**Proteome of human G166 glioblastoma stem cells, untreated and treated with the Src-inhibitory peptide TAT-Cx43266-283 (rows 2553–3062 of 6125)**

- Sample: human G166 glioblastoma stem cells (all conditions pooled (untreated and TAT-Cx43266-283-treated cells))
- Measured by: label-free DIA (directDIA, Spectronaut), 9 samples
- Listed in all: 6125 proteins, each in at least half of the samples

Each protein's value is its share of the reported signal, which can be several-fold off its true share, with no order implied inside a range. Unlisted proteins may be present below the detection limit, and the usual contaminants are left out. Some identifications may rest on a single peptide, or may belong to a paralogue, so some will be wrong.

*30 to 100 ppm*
- AAGAB – Alpha- and gamma-adaptin-binding protein p34
- ABCB7 – Iron-sulfur clusters transporter ABCB7, mitochondrial
- ABCF1 – ATP-binding cassette sub-family F member 1
- ABHD16A – Phosphatidylserine lipase ABHD16A
- ABHD4 – (Lyso)-N-acylphosphatidylethanolamine lipase
- ABI2 – Abl interactor 2
- ACAA2 – 3-ketoacyl-CoA thiolase, mitochondrial
- ACAP2 – Arf-GAP with coiled-coil, ANK repeat and PH domain-containing protein 2
- ACBD6 – Acyl-CoA-binding domain-containing protein 6
- ACTL6A – Actin-like protein 6A
- ACTR10 – Actin-related protein 10
- ACTR1B – Beta-centractin
- ADA – Adenosine deaminase
- ADGRE5 – Adhesion G protein-coupled receptor E5
- ADI1 – Acireductone dioxygenase
- AGO1 – Protein argonaute-1
- AGTRAP – Type-1 angiotensin II receptor-associated protein
- AHCYL1 – S-adenosylhomocysteine hydrolase-like protein 1
- AIRIM – AFG2-interacting ribosome maturation factor
- AKAP8L – A-kinase anchor protein 8-like
- ALCAM – CD166 antigen
- ALDH1L2 – Mitochondrial 10-formyltetrahydrofolate dehydrogenase
- ALG2 – Alpha-1,3/1,6-mannosyltransferase ALG2
- AMZ2 – Archaemetzincin-2
- ANLN – Anillin
- AP1B1 – AP-1 complex subunit beta-1
- APPL2 – DCC-interacting protein 13-beta
- APTX – Aprataxin
- ARIH2 – E3 ubiquitin-protein ligase ARIH2
- ARMC6 – Armadillo repeat-containing protein 6
- ARMCX2 – Armadillo repeat-containing X-linked protein 2
- ARMT1 – Damage-control phosphatase ARMT1
- ASCC1 – Activating signal cointegrator 1 complex subunit 1
- ASF1A – Histone chaperone ASF1A
- ATE1 – Arginyl-tRNA--protein transferase 1
- ATP13A1 – Endoplasmic reticulum transmembrane helix translocase
- ATP2C1 – Calcium-transporting ATPase type 2C member 1
- ATP5MJ – ATP synthase F(0) complex subunit j, mitochondrial
- ATP5PD – ATP synthase peripheral stalk subunit d, mitochondrial
- ATRIP – ATR-interacting protein
- AXL – Tyrosine-protein kinase receptor UFO
- BCCIP – BRCA2 and CDKN1A-interacting protein
- BLOC1S1 – Biogenesis of lysosome-related organelles complex 1 subunit 1
- BLOC1S6 – Biogenesis of lysosome-related organelles complex 1 subunit 6
- BRAT1 – Integrator complex assembly factor BRAT1
- BST1 – ADP-ribosyl cyclase/cyclic ADP-ribose hydrolase 2
- BUD13 – BUD13 homolog
- C1orf174 – UPF0688 protein C1orf174
- CA12 – Carbonic anhydrase 12
- CAP2 – Adenylyl cyclase-associated protein 2
- CBL – E3 ubiquitin-protein ligase CBL
- CCDC158 – Coiled-coil domain-containing protein 158
- CCDC51 – Mitochondrial potassium channel
- CCDC93 – Coiled-coil domain-containing protein 93
- CCNH – Cyclin-H
- CCT3 – T-complex protein 1 subunit gamma
- CD63 – CD63 antigen
- CDC123 – Translation initiation factor eIF2 assembly protein
- CDC20 – Cell division cycle protein 20 homolog
- CDC27 – Cell division cycle protein 27 homolog
- CDC42BPB – Serine/threonine-protein kinase MRCK beta
- CDH2 – Cadherin-2
- CEBPZ – CCAAT/enhancer-binding protein zeta
- CHCHD4 – Mitochondrial intermembrane space import and assembly protein 40
- CHM – Rab proteins geranylgeranyltransferase component A 1
- CHMP2B – Charged multivesicular body protein 2b
- CHMP4A – Charged multivesicular body protein 4a
- CHPT1 – Cholinephosphotransferase 1
- CIAO2B – Cytosolic iron-sulfur assembly component 2B
- CIP2A – Protein CIP2A
- CLGN – Calmegin
- CLINT1 – Clathrin interactor 1
- CLIP2 – CAP-Gly domain-containing linker protein 2
- CLN5 – Bis(monoacylglycero)phosphate synthase CLN5
- CLPTM1 – Putative lipid scramblase CLPTM1
- CMC4 – Cx9C motif-containing protein 4
- CNPY4 – Protein canopy homolog 4
- COA1 – Cytochrome c oxidase assembly factor 1 homolog
- COG5 – Conserved oligomeric Golgi complex subunit 5
- COG7 – Conserved oligomeric Golgi complex subunit 7
- COMMD2 – COMM domain-containing protein 2
- COMMD3 – COMM domain-containing protein 3
- COMMD4 – COMM domain-containing protein 4
- COPG2 – Coatomer subunit gamma-2
- COPZ2 – Coatomer subunit zeta-2
- COQ6 – Ubiquinone biosynthesis monooxygenase COQ6, mitochondrial
- CORO1A – Coronin-1A
- COX14 – Cytochrome c oxidase assembly protein COX14
- COX15 – Heme A synthase COX15
- COX19 – Cytochrome c oxidase assembly protein COX19
- CRLF3 – Cytokine receptor-like factor 3
- CRYBG1 – Beta/gamma crystallin domain-containing protein 1
- CTSL – Procathepsin L
- CTTNBP2NL – CTTNBP2 N-terminal-like protein
- CYB561D2 – Transmembrane reductase CYB561D2
- CYLD – Ubiquitin carboxyl-terminal hydrolase CYLD
- CYP27A1 – Sterol 26-hydroxylase, mitochondrial
- DCAKD – Dephospho-CoA kinase domain-containing protein
- DDX20 – Probable ATP-dependent RNA helicase DDX20
- DDX24 – ATP-dependent RNA helicase DDX24
- DDX52 – Probable ATP-dependent RNA helicase DDX52
- DENND4A – C-myc promoter-binding protein
- DERA – Deoxyribose-phosphate aldolase
- DHTKD1 – 2-oxoadipate dehydrogenase complex component E1
- DHX8 – ATP-dependent RNA helicase DHX8
- DIS3 – Exosome complex exonuclease RRP44
- DKC1 – H/ACA ribonucleoprotein complex subunit DKC1
- DKK1 – Dickkopf-related protein 1
- DMXL1 – DmX-like protein 1
- DNAAF10 – Dynein axonemal assembly factor 10
- DNAJC21 – DnaJ homolog subfamily C member 21
- DPP7 – Dipeptidyl peptidase 2
- DPY19L1 – Protein C-mannosyl-transferase DPY19L1
- DPYD – Dihydropyrimidine dehydrogenase [NADP(+)]
- DSP – Desmoplakin
- DTYMK – Thymidylate kinase
- DUSP12 – Dual specificity protein phosphatase 12
- DUSP23 – Dual specificity protein phosphatase 23
- EEF1E1 – Eukaryotic translation elongation factor 1 epsilon-1
- EFNB2 – Ephrin-B2
- EHBP1L1 – EH domain-binding protein 1-like protein 1
- EHD2 – EH domain-containing protein 2
- EHMT1 – Histone-lysine N-methyltransferase EHMT1
- EIF4EBP2 – Eukaryotic translation initiation factor 4E-binding protein 2
- EIF4H – Eukaryotic translation initiation factor 4H
- ELAPOR1 – Endosome/lysosome-associated apoptosis and autophagy regulator 1
- EMC8 – ER membrane protein complex subunit 8
- ENDOD1 – Endonuclease domain-containing 1 protein
- EPS15 – Epidermal growth factor receptor substrate 15
- EPS15L1 – Epidermal growth factor receptor substrate 15-like 1
- ERCC3 – General transcription and DNA repair factor IIH helicase/translocase subunit XPB
- ERMP1 – Endoplasmic reticulum metallopeptidase 1
- EVA1A – Protein eva-1 homolog A
- EXOC3L2 – Exocyst complex component 3-like protein 2
- EXOC8 – Exocyst complex component 8
- EXOSC9 – Exosome complex component RRP45
- FAHD1 – Oxaloacetate tautomerase FAHD1, mitochondrial
- FCF1 – rRNA-processing protein FCF1 homolog
- FECH – Ferrochelatase, mitochondrial
- FERMT2 – Fermitin family homolog 2
- FH – Fumarate hydratase, mitochondrial
- FLYWCH2 – FLYWCH family member 2
- FMC1 – Protein FMC1 homolog
- FNDC3A – Fibronectin type-III domain-containing protein 3A
- FOCAD – Focadhesin
- FUCA2 – Plasma alpha-L-fucosidase
- FYCO1 – FYVE and coiled-coil domain-containing protein 1
- GALNT5 – Polypeptide N-acetylgalactosaminyltransferase 5
- GCSH – Glycine cleavage system H protein, mitochondrial
- GEMIN4 – Gem-associated protein 4
- GGA2 – ADP-ribosylation factor-binding protein GGA2
- GGA3 – ADP-ribosylation factor-binding protein GGA3
- GGPS1 – Geranylgeranyl pyrophosphate synthase
- GID8 – Glucose-induced degradation protein 8 homolog
- GLA – Alpha-galactosidase A
- GLB1 – Beta-galactosidase
- GNL3L – Guanine nucleotide-binding protein-like 3-like protein
- GOLGA7 – Golgin subfamily A member 7
- GOLPH3 – Golgi phosphoprotein 3
- GRIPAP1 – GRIP1-associated protein 1
- GSK3A – Glycogen synthase kinase-3 alpha
- GSS – Glutathione synthetase
- GSTT1 – Glutathione S-transferase theta-1
- GTPBP2 – GTP-binding protein 2
- HAUS5 – HAUS augmin-like complex subunit 5
- HDAC6 – Protein deacetylase HDAC6
- HDHD3 – Haloacid dehalogenase-like hydrolase domain-containing protein 3
- HGS – Hepatocyte growth factor-regulated tyrosine kinase substrate
- HIGD2A – HIG1 domain family member 2A, mitochondrial
- HMGA2 – High mobility group protein HMGI-C
- HMOX1 – Heme oxygenase 1
- HNRNPA1 – Heterogeneous nuclear ribonucleoprotein A1
- HS2ST1 – Heparan sulfate 2-O-sulfotransferase 1
- HSBP1 – Heat shock factor-binding protein 1
- HSD17B7 – 3-keto-steroid reductase/17-beta-hydroxysteroid dehydrogenase 7
- HSPBP1 – Hsp70-binding protein 1
- HTT – Huntingtin
- IBA57 – Iron-sulfur cluster assembly factor IBA57, mitochondrial
- IFI44 – Interferon-induced protein 44
- IFI44L – Interferon-induced protein 44-like
- ILK – Scaffold protein ILK
- IMP3 – U3 small nucleolar ribonucleoprotein protein IMP3
- INIP – SOSS complex subunit C
- INS-IGF2/INS – Insulin, isoform 2
- INTS11 – Integrator complex subunit 11
- IRAK1 – Interleukin-1 receptor-associated kinase 1
- IRF2BP2 – Interferon regulatory factor 2-binding protein 2
- ITGA6 – Integrin alpha-6
- IVNS1ABP – Influenza virus NS1A-binding protein
- IWS1 – Protein IWS1 homolog
- JTB – Protein JTB
- JUP – Junction plakoglobin
- KBTBD2 – Kelch repeat and BTB domain-containing protein 2
- KCMF1 – E3 ubiquitin-protein ligase KCMF1
- KCTD9 – BTB/POZ domain-containing protein KCTD9
- KLHL4 – Kelch-like protein 4
- KTI12 – Protein KTI12 homolog
- KYNU – Kynureninase
- L3HYPDH – Trans-3-hydroxy-L-proline dehydratase
- LAMA4 – Laminin subunit alpha-4
- LAMTOR3 – Ragulator complex protein LAMTOR3
- LARP7 – La-related protein 7
- LCMT1 – Leucine carboxyl methyltransferase 1
- LIG3 – DNA ligase 3
- LNPEP – Leucyl-cystinyl aminopeptidase
- LONRF2 – LON peptidase N-terminal domain and RING finger protein 2
- LPIN1 – Phosphatidate phosphatase LPIN1
- LRBA – Lipopolysaccharide-responsive and beige-like anchor protein
- LRRC41 – Leucine-rich repeat-containing protein 41
- LRRC57 – Leucine-rich repeat-containing protein 57
- LSAMP – Limbic system-associated membrane protein
- MAP2K1 – Dual specificity mitogen-activated protein kinase kinase 1
- MAP2K3 – Dual specificity mitogen-activated protein kinase kinase 3
- MAPK14 – Mitogen-activated protein kinase 14
- MBD2 – Methyl-CpG-binding domain protein 2
- MBNL1 – Muscleblind-like protein 1
- MCAT – Malonyl-CoA-acyl carrier protein transacylase, mitochondrial
- MEAF6 – Chromatin modification-related protein MEAF6
- MED18 – Mediator of RNA polymerase II transcription subunit 18
- MED8 – Mediator of RNA polymerase II transcription subunit 8
- MEST – Mesoderm-specific transcript homolog protein
- METTL2A – tRNA N(3)-cytidine methyltransferase METTL2A
- MGAT1 – Alpha-1,3-mannosyl-glycoprotein 2-beta-N-acetylglucosaminyltransferase
- MGME1 – Mitochondrial genome maintenance exonuclease 1
- MKRN2 – E3 ubiquitin-protein ligase makorin-2
- MLF2 – Myeloid leukemia factor 2
- MMP14 – Matrix metalloproteinase-14
- MOB4 – MOB-like protein phocein
- MON2 – Protein MON2 homolog
- MPC1 – Mitochondrial pyruvate carrier 1
- MPG – DNA-3-methyladenine glycosylase
- MRFAP1 – MORF4 family-associated protein 1
- MRM3 – rRNA methyltransferase 3, mitochondrial
- MRPL16 – Large ribosomal subunit protein uL16m
- MRPL40 – Large ribosomal subunit protein mL40
- MRPS11 – Small ribosomal subunit protein uS11m
- MRPS12 – Small ribosomal subunit protein uS12m
- MRPS18A – Large ribosomal subunit protein mL66
- MRPS21 – Small ribosomal subunit protein bS21m
- MRPS30 – Large ribosomal subunit protein mL65
- MSH3 – DNA mismatch repair protein Msh3
- MSRB2 – Methionine-R-sulfoxide reductase B2, mitochondrial
- MT-CYB – Cytochrome b
- MT-ND5 – NADH-ubiquinone oxidoreductase chain 5
- MTIF2 – Translation initiation factor IF-2, mitochondrial
- MTOR – Serine/threonine-protein kinase mTOR
- MTR – Methionine synthase
- MXRA7 – Matrix-remodeling-associated protein 7
- MYBBP1A – Myb-binding protein 1A
- MYO1E – Unconventional myosin-Ie
- NACC1 – Nucleus accumbens-associated protein 1
- NAT10 – RNA cytidine acetyltransferase
- NBN – Nibrin
- NCAPD3 – Condensin-2 complex subunit D3
- NCS1 – Neuronal calcium sensor 1
- NDUFA2 – NADH dehydrogenase [ubiquinone] 1 alpha subcomplex subunit 2
- NDUFA7 – NADH dehydrogenase [ubiquinone] 1 alpha subcomplex subunit 7
- NDUFS6 – NADH dehydrogenase [ubiquinone] iron-sulfur protein 6, mitochondrial
- NEDD1 – Protein NEDD1
- NEU1 – Sialidase-1
- NEXN – Nexilin
- NIFK – MKI67 FHA domain-interacting nucleolar phosphoprotein
- NMD3 – 60S ribosomal export protein NMD3
- NMNAT1 – Nicotinamide/nicotinic acid mononucleotide adenylyltransferase 1
- NOB1 – RNA-binding protein NOB1
- NOC4L – Nucleolar complex protein 4 homolog
- NPC1 – NPC intracellular cholesterol transporter 1
- NPTN – Neuroplastin
- NT5C – 5'(3')-deoxyribonucleotidase, cytosolic type
- NT5C3A – Cytosolic 5'-nucleotidase 3A
- NT5DC1 – 5'-nucleotidase domain-containing protein 1
- NUDT9 – ADP-ribose pyrophosphatase, mitochondrial
- NUP155 – Nuclear pore complex protein Nup155
- NUP54 – Nucleoporin p54
- NUP98 – Nuclear pore complex protein Nup98-Nup96
- OSBPL1A – Oxysterol-binding protein-related protein 1
- PABPC3 – Polyadenylate-binding protein 3
- PAPOLA – Poly(A) polymerase alpha
- PCYOX1L – Prenylcysteine oxidase 1-like
- PDCD4 – Programmed cell death protein 4
- PDHX – Pyruvate dehydrogenase protein X component, mitochondrial
- PDK1 – [Pyruvate dehydrogenase (acetyl-transferring)] kinase isozyme 1, mitochondrial
- PDXK – Pyridoxal kinase
- PEG10 – Retrotransposon-derived protein PEG10
- PEX1 – Peroxisomal ATPase PEX1
- PEX11B – Peroxisomal membrane protein 11B
- PFDN4 – Prefoldin subunit 4
- PGK2 – Phosphoglycerate kinase 2
- PHIP – PH-interacting protein
- PHPT1 – 14 kDa phosphohistidine phosphatase
- PHYH – Phytanoyl-CoA dioxygenase, peroxisomal
- PICALM – Phosphatidylinositol-binding clathrin assembly protein
- PIP4P1 – Type 1 phosphatidylinositol 4,5-bisphosphate 4-phosphatase
- PITHD1 – PITH domain-containing protein 1
- PITPNA – Phosphatidylinositol transfer protein alpha isoform
- PITRM1 – Presequence protease, mitochondrial
- PLCB3 – 1-phosphatidylinositol 4,5-bisphosphate phosphodiesterase beta-3
- PLPP2 – Phospholipid phosphatase 2
- PLRG1 – Pleiotropic regulator 1
- PLS3 – Plastin-3
- PNISR – Arginine/serine-rich protein PNISR
- PNO1 – RNA-binding protein PNO1
- PNPLA8 – Calcium-independent phospholipase A2-gamma
- POGLUT2 – Protein O-glucosyltransferase 2
- POLA2 – DNA polymerase alpha subunit B
- POLD3 – DNA polymerase delta subunit 3
- POLR1A – DNA-directed RNA polymerase I subunit RPA1
- POLR1B – DNA-directed RNA polymerase I subunit RPA2
- POLR1G – DNA-directed RNA polymerase I subunit RPA34
- POLR2K – DNA-directed RNA polymerases I, II, and III subunit RPABC4
- POLR3C – DNA-directed RNA polymerase III subunit RPC3
- POP1 – Ribonucleases P/MRP protein subunit POP1
- PPIH – Peptidyl-prolyl cis-trans isomerase H
- PPIP5K2 – Inositol hexakisphosphate and diphosphoinositol-pentakisphosphate kinase 2
- PPL – Periplakin
- PPOX – Protoporphyrinogen oxidase
- PPP1R10 – Serine/threonine-protein phosphatase 1 regulatory subunit 10
- PPP1R3G – Protein phosphatase 1 regulatory subunit 3G
- PPP1R9B – Neurabin-2
- PPP2CB – Serine/threonine-protein phosphatase 2A catalytic subunit beta isoform
- PPP6C – Serine/threonine-protein phosphatase 6 catalytic subunit
- PPP6R1 – Serine/threonine-protein phosphatase 6 regulatory subunit 1
- PRC1 – Protein regulator of cytokinesis 1
- PRIM1 – DNA primase small subunit
- PSEN1/PSEN2 – Presenilin-1
- PTGES3 – Prostaglandin E synthase 3
- PTPMT1 – Phosphatidylglycerophosphatase and protein-tyrosine phosphatase 1
- PTPN11 – Tyrosine-protein phosphatase non-receptor type 11
- PTPN12 – Tyrosine-protein phosphatase non-receptor type 12
- PTPN9 – Tyrosine-protein phosphatase non-receptor type 9
- PTRHD1 – Putative peptidyl-tRNA hydrolase PTRHD1
- PUM1 – Pumilio homolog 1
- PUM3 – Pumilio homolog 3
- PVR – Poliovirus receptor
- R3HDM2 – R3H domain-containing protein 2
- RAB24 – Ras-related protein Rab-24
- RAB4A – Ras-related protein Rab-4A
- RABGEF1 – Rab5 GDP/GTP exchange factor
- RABGGTA – Geranylgeranyl transferase type-2 subunit alpha
- RABGGTB – Geranylgeranyl transferase type-2 subunit beta
- RANGRF – Ran guanine nucleotide release factor
- RAP2B – Ras-related protein Rap-2b
- RAPH1 – Ras-associated and pleckstrin homology domains-containing protein 1
- RBCK1 – RanBP-type and C3HC4-type zinc finger-containing protein 1
- RCL1 – RNA 3'-terminal phosphate cyclase-like protein
- RCOR1 – REST corepressor 1
- RETREG2 – Reticulophagy regulator 2
- RHOT1 – Mitochondrial Rho GTPase 1
- RIGI – Antiviral innate immune response receptor RIG-I
- RIN1 – Ras and Rab interactor 1
- RIPK1 – Receptor-interacting serine/threonine-protein kinase 1
- RIPOR2 – Rho family-interacting cell polarization regulator 2
- RMI2 – RecQ-mediated genome instability protein 2
- RMND1 – Required for meiotic nuclear division protein 1 homolog
- RNF20 – E3 ubiquitin-protein ligase BRE1A
- RNF7 – RING-box protein 2
- ROMO1 – Reactive oxygen species modulator 1
- RP2 – Protein XRP2
- RPL7L1 – Ribosomal protein uL30-like
- RPP25L – Ribonuclease P protein subunit p25-like protein
- RPP38 – Ribonuclease P protein subunit p38
- RPS19BP1 – Active regulator of SIRT1
- RPS3 – Small ribosomal subunit protein uS3
- RPTOR – Regulatory-associated protein of mTOR
- RRP12 – RRP12-like protein
- RSRC2 – Arginine/serine-rich coiled-coil protein 2
- RUFY3 – Protein RUFY3
- RUFY4 – RUN and FYVE domain-containing protein 4
- SAFB – Scaffold attachment factor B1
- SAP30 – Histone deacetylase complex subunit SAP30
- SCAMP2 – Secretory carrier-associated membrane protein 2
- SCFD1 – Sec1 family domain-containing protein 1
- SCRIB – Protein scribble homolog
- SCYL2 – SCY1-like protein 2
- SDCBP – Syntenin-1
- SDHD – Succinate dehydrogenase [ubiquinone] cytochrome b small subunit, mitochondrial
- SDK1 – Protein sidekick-1
- SEC11A – Signal peptidase complex catalytic subunit SEC11A
- SELENOF – Selenoprotein F
- SELENON – Selenoprotein N
- SENP3 – Sentrin-specific protease 3
- SEZ6 – Seizure protein 6 homolog
- SH3GL1 – Endophilin-A2
- SHROOM3 – Protein Shroom3
- SIN3A – Paired amphipathic helix protein Sin3a
- SIRT3 – NAD-dependent protein deacetylase sirtuin-3, mitochondrial
- SLC12A7 – Solute carrier family 12 member 7
- SLC1A3 – Excitatory amino acid transporter 1
- SLC23A2 – Solute carrier family 23 member 2
- SLC25A17 – Peroxisomal membrane protein PMP34
- SLC27A1 – Long-chain fatty acid transport protein 1
- SLC38A1 – Sodium-coupled neutral amino acid symporter 1
- SLC4A1AP – Kanadaptin
- SLC6A6 – Sodium- and chloride-dependent taurine transporter
- SLIT1 – Slit homolog 1 protein
- SLTM – SAFB-like transcription modulator
- SMAP – Small acidic protein
- SMAP2 – Stromal membrane-associated protein 2
- SMARCA2 – SWI/SNF-related matrix-associated actin-dependent regulator of chromatin subfamily A member 2
- SMARCC1 – SWI/SNF complex subunit SMARCC1
- SMARCD2 – SWI/SNF-related matrix-associated actin-dependent regulator of chromatin subfamily D member 2
- SMC4 – Structural maintenance of chromosomes protein 4
- SMNDC1 – Survival of motor neuron-related-splicing factor 30
- SNX27 – Sorting nexin-27
- SNX4 – Sorting nexin-4
- SOX2 – Transcription factor SOX-2
- SPAG7 – Sperm-associated antigen 7
- SPR – Sepiapterin reductase
- SPTBN2 – Spectrin beta chain, non-erythrocytic 2
- SRA1 – Steroid receptor RNA activator 1
- SRP19 – Signal recognition particle 19 kDa protein
- SSBP2/SSBP4/SSBP3 – Single-stranded DNA-binding protein 2
- SSU72 – RNA polymerase II subunit A C-terminal domain phosphatase SSU72
- STARD7 – StAR-related lipid transfer protein 7, mitochondrial
- STAT3 – Signal transducer and activator of transcription 3
- STEAP3 – Metalloreductase STEAP3
- STK17A – Serine/threonine-protein kinase 17A
- STK38 – Serine/threonine-protein kinase 38
- STRN4 – Striatin-4
- STX18 – Syntaxin-18
- STXBP2 – Syntaxin-binding protein 2
- SUPT4H1 – Transcription elongation factor SPT4
- SUZ12 – Polycomb protein SUZ12
- SVIL – Supervillin
- SYTL5 – Synaptotagmin-like protein 5
- SZRD1 – SUZ RNA-binding domain-containing
- TAF8 – Transcription initiation factor TFIID subunit 8
- TAPT1 – Transmembrane anterior posterior transformation protein 1 homolog
- TBC1D10A – TBC1 domain family member 10A
- TBP/TBPL2 – TATA-box-binding protein
- TBX22 – T-box transcription factor TBX22
- TELO2 – Telomere length regulation protein TEL2 homolog
- TFCP2 – Alpha-globin transcription factor CP2
- TFDP1 – Transcription factor Dp-1
- THG1L – Probable tRNA(His) guanylyltransferase
- THOC5 – THO complex subunit 5
- TIAL1 – Nucleolysin TIAR
- TIAM1 – Rho guanine nucleotide exchange factor TIAM1
- TIGAR – Fructose-2,6-bisphosphatase TIGAR
- TIMM50 – Mitochondrial import inner membrane translocase subunit TIM50
- TJP1 – Tight junction protein 1
- TKFC – Triokinase/FMN cyclase
- TLCD3A – TLC domain-containing protein 3A
- TMA7 – Translation machinery-associated protein 7
- TMED1 – Transmembrane emp24 domain-containing protein 1
- TMED3 – Transmembrane emp24 domain-containing protein 3
- TMED5 – Transmembrane emp24 domain-containing protein 5
- TMEM101 – Transmembrane protein 101
- TMEM123 – Porimin
- TMEM179B – Transmembrane protein 179B
- TMEM38B – Trimeric intracellular cation channel type B
- TMF1 – TATA element modulatory factor
- TNFRSF10B – Tumor necrosis factor receptor superfamily member 10B
- TNFRSF12A – Tumor necrosis factor receptor superfamily member 12A
- TOMM5 – Mitochondrial import receptor subunit TOM5 homolog
- TOX4 – TOX high mobility group box family member 4
- TPBG – Trophoblast glycoprotein
- TRABD – TraB domain-containing protein
- TRAF1 – TNF receptor-associated factor 1
- TRAF6 – TNF receptor-associated factor 6
- TRAPPC12 – Trafficking protein particle complex subunit 12
- TRAPPC2L – Trafficking protein particle complex subunit 2-like protein
- TRAPPC4 – Trafficking protein particle complex subunit 4
- TRIM32 – E3 ubiquitin-protein ligase TRIM32
- TRIM65 – E3 ubiquitin-protein ligase TRIM65
- TRMT1L – tRNA (guanine(27)-N(2))-dimethyltransferase
- TRRAP – Transformation/transcription domain-associated protein
- TSPAN14 – Tetraspanin-14
- TXNDC15 – Thioredoxin domain-containing protein 15
- TYMP – Thymidine phosphorylase
- UBASH3B – Ubiquitin-associated and SH3 domain-containing protein B
- UBE2G1 – Ubiquitin-conjugating enzyme E2 G1
- UBE2G2 – Ubiquitin-conjugating enzyme E2 G2
- UBE2L6 – Ubiquitin/ISG15-conjugating enzyme E2 L6
- UBE2Q1 – Ubiquitin-conjugating enzyme E2 Q1
- UBQLN1 – Ubiquilin-1
- UBR5 – E3 ubiquitin-protein ligase UBR5
- UQCC2 – Ubiquinol-cytochrome c reductase complex assembly factor 2
- USO1 – General vesicular transport factor p115
- USP47 – Ubiquitin carboxyl-terminal hydrolase 47
- UTP15 – U3 small nucleolar RNA-associated protein 15 homolog
- UTP20 – Small subunit processome component 20 homolog
- VAMP3 – Vesicle-associated membrane protein 3
- VAT1L – Synaptic vesicle membrane protein VAT-1 homolog-like
- VKORC1L1 – Vitamin K epoxide reductase complex subunit 1-like protein 1
- VPS13A – Intermembrane lipid transfer protein VPS13A
- VPS18 – Vacuolar protein sorting-associated protein 18 homolog
- VPS26B – Vacuolar protein sorting-associated protein 26B
- VPS41 – Vacuolar protein sorting-associated protein 41 homolog
- VPS45 – Vacuolar protein sorting-associated protein 45
- VPS52 – Vacuolar protein sorting-associated protein 52 homolog
- VTI1B – Vesicle transport through interaction with t-SNAREs homolog 1B
- WASH3P/WASH2P – Putative WAS protein family homolog 3
- WASL – Actin nucleation-promoting factor WASL
- WDR11 – WD repeat-containing protein 11
- WDR4 – tRNA (guanine-N(7)-)-methyltransferase non-catalytic subunit WDR4
- WDR43 – WD repeat-containing protein 43
- WDR54 – WD repeat-containing protein 54
- WIPF2 – WAS/WASL-interacting protein family member 2
- WNK1 – Serine/threonine-protein kinase WNK1
- XAB2 – Pre-mRNA-splicing factor SYF1
- XRN2 – 5'-3' exoribonuclease 2
- XXYLT1 – Xyloside xylosyltransferase 1
- YIPF3 – Protein YIPF3
- ZBTB8OS – Protein archease
- ZC3H15 – Zinc finger CCCH domain-containing protein 15
- ZCCHC10 – Zinc finger CCHC domain-containing protein 10
- ZNF687 – Zinc finger protein 687
- ZNF706 – Zinc finger protein 706
- ZNRD2 – Protein ZNRD2